CSN6, COP9 signalosome complex subunit 6, Oryza sativa [Q6ZKM2]

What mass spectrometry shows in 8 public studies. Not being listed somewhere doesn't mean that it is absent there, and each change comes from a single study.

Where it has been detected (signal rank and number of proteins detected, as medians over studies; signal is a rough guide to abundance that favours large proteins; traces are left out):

- leaf (Oryza sativa with Magnaporthe oryzae) [#910 of 2300 (1 study)]
- anther [#830 of 1700 (1 study)]
- seed [#1800 of 6000 (1 study)]
- leaf [#2600 of 7500 (5 studies, 1200 to 3900)]
- shoot [#2000 of 4300 (1 study)]
- shoot (Oryza sativa with Rhizoctonia solani) [#2100 of 4300 (1 study)]
- seedling [#2900 of 4200 (1 study)]